# Uncharacterized protein (SET), Sus scrofa [F1RR69]

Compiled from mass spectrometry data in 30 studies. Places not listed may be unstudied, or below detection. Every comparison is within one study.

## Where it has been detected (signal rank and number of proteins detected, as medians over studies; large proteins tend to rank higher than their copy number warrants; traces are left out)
- peripheral blood mononuclear cells  no. 98 of 2800 (1 study)
- pancreatic ductal organoids  no. 260 of 8300 (1 study)
- endometrium  no. 230 of 5100 (1 study)
- cecum  no. 190 of 3500 (1 study)
- proximal colon  no. 220 of 3500 (1 study)
- jejunum (Sus scrofa domesticus with Porcine epidemic diarrhea virus)  no. 150 of 1300 (1 study)
- jejunum  no. 170 of 1300 (1 study)
- ileum  no. 310 of 3300 (1 study)
- stomach pylorus  no. 300 of 3000 (1 study)
- lung  no. 380 of 4600 (1 study)
- duodenum  no. 360 of 3500 (1 study)
- lung lower lobe  no. 360 of 3200 (1 study)
- jejunum  no. 380 of 3500 (1 study)
- granulosa cells  no. 380 of 3100 (1 study)
- airway leukocytes  no. 330 of 2400 (1 study)
- distal colon  no. 420 of 3200 (1 study)
- lung upper lobe  no. 400 of 2900 (1 study)
- lung  no. 520 of 4200 (2 studies, 320 to 710)
- breast  no. 380 of 2200 (1 study)
- left ventricle  no. 570 of 5000 (1 study)
- right ventricle  no. 590 of 5000 (1 study)
- left atrium  no. 620 of 5200 (1 study)
- pancreas  no. 710 of 6500 (2 studies, 590 to 830)
- small intestine submucosa  no. 330 of 1300 (1 study)
- liver  no. 700 of 5600 (1 study)
- right atrium  no. 680 of 5200 (1 study)
- stomach fundus  no. 460 of 2400 (1 study)
- IPEC-J2 cells  no. 580 of 2000 (1 study)
- IPEC-J2 cells (Sus scrofa with Salmonella enterica)  no. 590 of 2100 (1 study)
- articular cartilage  no. 300 of 520 (1 study)
- heart left ventricle  no. 680 of 2400 (2 studies, 630 to 730)
- fermented sausage (Sus scrofa with Lactococcus lactis)  no. 640 of 1900 (1 study)
- pituitary gland  no. 1200 of 6400 (1 study)
- kidney  no. 930 of 3300 (1 study)
- skeletal muscle  no. 460 of 780 (1 study)
- anterior pituitary cells  no. 1400 of 6400 (1 study)
- cerebral cortex  no. 1300 of 4600 (1 study)
- skeletal muscle  no. 1100 of 3000 (1 study)
- glomerulus  no. 740 of 1400 (1 study)
- artery  no. 960 of 2100 (1 study)
- vocal fold  no. 1100 of 1600 (1 study)
- caudate nucleus  no. 2000 of 5100 (1 study)

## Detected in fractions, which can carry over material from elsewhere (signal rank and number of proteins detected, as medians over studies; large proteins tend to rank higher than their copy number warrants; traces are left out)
- small intestine, extracellular matrix  no. 40 of 700 (1 study)
- small intestine, decellularized extracellular matrix  no. 72 of 320 (1 study)
- kidney, cytosol  no. 180 of 1600 (1 study)
- stomach, decellularized extracellular matrix  no. 170 of 660 (1 study)

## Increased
- Duchenne muscular dystrophy model (DMD exon 52 deletion) vs wild type — skeletal muscle (tibialis cranialis) of 3.5-month-old pigs — 1.8-fold (n=3)